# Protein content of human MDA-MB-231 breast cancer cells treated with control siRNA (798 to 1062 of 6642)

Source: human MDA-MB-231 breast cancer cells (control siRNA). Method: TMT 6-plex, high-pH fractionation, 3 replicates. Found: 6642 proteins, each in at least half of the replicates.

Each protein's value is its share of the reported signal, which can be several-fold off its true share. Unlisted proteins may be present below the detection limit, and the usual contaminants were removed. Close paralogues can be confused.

rank	gene	abundance (%)
798	SERPINB1	0.029
799	NFKB2	0.029
800	SWAP70	0.029
801	ARHGEF2	0.029
802	CALD1	0.029
803	PSMB1	0.029
804	IQGAP3	0.029
805	SCP2	0.029
806	DRG1	0.029
807	PDAP1	0.029
808	CYB5R3	0.028
809	TPP2	0.028
810	PPM1G	0.028
811	CLTA	0.028
812	MTREX	0.028
813	RAC1	0.028
814	EIF3I	0.028
815	PRPF19	0.028
816	PSMB7	0.028
817	TXLNA	0.028
818	RPS12	0.028
819	AP2M1	0.028
820	PPIF	0.028
821	STOML2	0.028
822	EDF1	0.028
823	ACTR1A	0.028
824	MAPK14	0.028
825	FERMT2	0.028
826	SUGT1	0.028
827	EIF3J	0.028
828	ATXN10	0.028
829	H1-2	0.028
830	PSMD14	0.028
831	PDHA1	0.028
832	PRPF6	0.027
833	RPS24	0.027
834	TBRG4	0.027
835	TFAM	0.027
836	PSAP	0.027
837	PSMB4	0.027
838	DKC1	0.027
839	PNN	0.027
840	HGS	0.027
841	TOP2B	0.027
842	MANF	0.027
843	EIF2A	0.027
844	AHCTF1	0.027
845	RAB10	0.027
846	NUP133	0.027
847	NACA	0.027
848	ATP6V1B2	0.027
849	XPO7	0.027
850	EFHD2	0.027
851	UBE2N	0.027
852	AK1	0.027
853	UBA2	0.027
854	ARF4	0.027
855	ARPC1B	0.027
856	ATP6V1C1	0.027
857	DNAJA2	0.027
858	PPME1	0.027
859	BAG2	0.027
860	PRRC2A	0.027
861	HEXB	0.027
862	DDX23	0.027
863	THOC2	0.027
864	PRKAR2A	0.027
865	SEPTIN11	0.027
866	FMNL1	0.027
867	ROCK1	0.026
868	H2AZ1	0.026
869	SART1	0.026
870	RBM25	0.026
871	SUPT5H	0.026
872	DYNC1I2	0.026
873	UBE3C	0.026
874	TRIO	0.026
875	TOR1AIP1	0.026
876	DNAJC9	0.026
877	AIFM1	0.026
878	DHX29	0.026
879	MAGOHB	0.026
880	POP1	0.026
881	MYO6	0.026
882	RTRAF	0.026
883	CALB2	0.026
884	XPNPEP1	0.026
885	SSR1	0.026
886	PDS5B	0.026
887	HMOX2	0.026
888	ERAP1	0.026
889	NDC80	0.026
890	NRD1	0.026
891	CSTF3	0.026
892	LBR	0.026
893	EIF3F	0.026
894	CDC42	0.026
895	SUPT6H	0.026
896	SSBP1	0.026
897	ASPH	0.026
898	BCLAF1	0.026
899	PNP	0.026
900	RNPEP	0.026
901	BANF1	0.026
902	RAB2A	0.026
903	PICALM	0.026
904	P4HA1	0.026
905	RBM28	0.026
906	PSMB3	0.026
907	PITPNB	0.025
908	RPL22	0.025
909	IKBIP	0.025
910	SFN	0.025
911	SPAG9	0.025
912	TMOD3	0.025
913	DCTN2	0.025
914	RRP1B	0.025
915	PLIN2	0.025
916	TCERG1	0.025
917	SNRPA	0.025
918	KPNA1	0.025
919	PLOD1	0.025
920	NAA10	0.025
921	SF1	0.025
922	MPRIP	0.025
923	TUBA4A	0.025
924	HPRT1	0.025
925	DSTN	0.025
926	SRSF4	0.025
927	FAM120A	0.025
928	MDN1	0.025
929	CCAR2	0.025
930	NAPA	0.025
931	GLS	0.025
932	RCC1	0.025
933	DDX6	0.025
934	POLD1	0.025
935	IDH3A	0.025
936	PBDC1	0.025
937	SFXN1	0.025
938	ADK	0.025
939	NSFL1C	0.025
940	ATXN2L	0.025
941	SAR1A	0.025
942	COPS2	0.025
943	BICD2	0.025
944	PPID	0.025
945	VASP	0.025
946	ACOT7	0.025
947	GNB4	0.025
948	ZNF185	0.025
949	EWSR1	0.025
950	SH3GL1	0.025
951	SCRIB	0.025
952	PLCB3	0.025
953	SCRN1	0.025
954	RPS25	0.025
955	ELAVL1	0.025
956	NCAPH	0.024
957	STK10	0.024
958	SRPK1	0.024
959	HSDL2	0.024
960	COPG2	0.024
961	PREP	0.024
962	NCBP1	0.024
963	ALYREF	0.024
964	ACOT9	0.024
965	CRTAP	0.024
966	H0YHG0	0.024
967	STT3A	0.024
968	EMC1	0.024
969	UNC13D	0.024
970	MMS19	0.024
971	GDI1	0.024
972	NPLOC4	0.024
973	SNX6	0.024
974	PSMA2	0.024
975	STK24	0.024
976	PSME2	0.024
977	KIF2C	0.024
978	KLC1	0.024
979	ZFR	0.024
980	SEC23A	0.024
981	ARHGAP18	0.024
982	FAM3C	0.024
983	UAP1	0.024
984	SUCLG2	0.024
985	NUP160	0.024
986	CCAR1	0.024
987	SACM1L	0.024
988	RPS14	0.024
989	RRM2	0.024
990	RUFY1	0.024
991	SORD	0.024
992	NUP214	0.024
993	UQCRC1	0.024
994	DTYMK	0.024
995	ELAC2	0.024
996	SMARCC2	0.024
997	PDLIM5	0.024
998	NAA25	0.024
999	EHD2	0.024
1000	DOCK7	0.024
1001	NCEH1	0.023
1002	MTHFD1L	0.023
1003	IPO4	0.023
1004	MLLT4	0.023
1005	RPL38	0.023
1006	TBCD	0.023
1007	MCTS1	0.023
1008	TBCE	0.023
1009	MLEC	0.023
1010	PALM2AKAP2	0.023
1011	NAP1L4	0.023
1012	SAE1	0.023
1013	LRRFIP1	0.023
1014	PSMD8	0.023
1015	TNPO3	0.023
1016	RPS27L	0.023
1017	ZC3HAV1	0.023
1018	NHLRC2	0.023
1019	EBNA1BP2	0.023
1020	VDAC3	0.023
1021	TRA2B	0.023
1022	FTSJ3	0.023
1023	HDAC1	0.023
1024	ANXA7	0.023
1025	QSOX2	0.023
1026	PPIH	0.023
1027	HSD17B12	0.023
1028	ANXA4	0.023
1029	USP39	0.023
1030	COPS4	0.023
1031	NIBAN1	0.023
1032	UBE2M	0.023
1033	PTGES3	0.023
1034	CTNND1	0.023
1035	ZYX	0.023
1036	SKP1	0.023
1037	MRE11	0.023
1038	CHORDC1	0.023
1039	RPL27A	0.023
1040	RAD23B	0.023
1041	DIS3	0.022
1042	GNPDA1	0.022
1043	NUP107	0.022
1044	SNRPB	0.022
1045	EPHX1	0.022
1046	EIF6	0.022
1047	RPS23	0.022
1048	PRDX4	0.022
1049	HNRNPH3	0.022
1050	SYAP1	0.022
1051	TMED2	0.022
1052	CNP	0.022
1053	PFDN2	0.022
1054	PLCG1	0.022
1055	ARPC3	0.022
1056	PLXNB2	0.022
1057	PPA2	0.022
1058	PRPS1	0.022
1059	NKRF	0.022
1060	AIP	0.022
1061	DLST	0.022
1062	GSR	0.022